Drosophila melanogaster shu – Inactive peptidyl-prolyl cis-trans isomerase shutdown

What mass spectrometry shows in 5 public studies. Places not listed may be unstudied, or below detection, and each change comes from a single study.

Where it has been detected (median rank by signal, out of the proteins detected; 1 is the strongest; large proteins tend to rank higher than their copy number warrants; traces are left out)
S2R+ cells  rank 2800 of 4300 (1 study)

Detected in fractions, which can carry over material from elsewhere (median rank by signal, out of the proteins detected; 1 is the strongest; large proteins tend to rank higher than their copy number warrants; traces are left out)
ovarian somatic cells, chromatin  rank 140 of 690 (1 study)

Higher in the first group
Fl(2)d knockdown vs lacZ control knockdown [Drosophila S2R+ cells]: 2.3× (n=4)
Virilizer knockdown vs lacZ control knockdown [Drosophila S2R+ cells]: 1.7× (n=4)

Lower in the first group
Piwi knockdown vs EGFP control knockdown [chromatin-enriched fraction of Drosophila ovarian somatic cells (OSCs)]: 4× (n=3)

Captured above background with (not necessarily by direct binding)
Shu-FLAG pull-down vs luciferase-FLAG pull-down [anti-FLAG pull-downs from Drosophila melanogaster OSCs expressing Shu-FLAG vs anti-FLAG pull-downs from Drosophila melanogaster OSCs expressing luciferase-FLAG]: 49× (n=3)
Armi KA mutant IP vs control IP [immunoprecipitates from DTME-crosslinked ovaries of Drosophila melanogaster]: 6.9× (n=3)
dSTING-MiniTurbo pull-down vs EGFP control [streptavidin pull-downs of biotinylated proteins from Drosophila S2 cells]: 3.1× (n=6)